== F-actin monooxygenase (CgPICR_012604), Cricetulus griseus ==

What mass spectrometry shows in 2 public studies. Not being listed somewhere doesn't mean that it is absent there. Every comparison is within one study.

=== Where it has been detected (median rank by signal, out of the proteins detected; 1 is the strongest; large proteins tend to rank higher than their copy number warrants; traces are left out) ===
CHO cells; #680 of 1100 (1 study)
V79 cells; #1300 of 2200 (1 study)

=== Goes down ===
CHO DP-12 cells in fed-batch suspension culture, day 8; concentrated feed (hyperosmolality) vs control medium addition, day 8: 1.7× (n=4)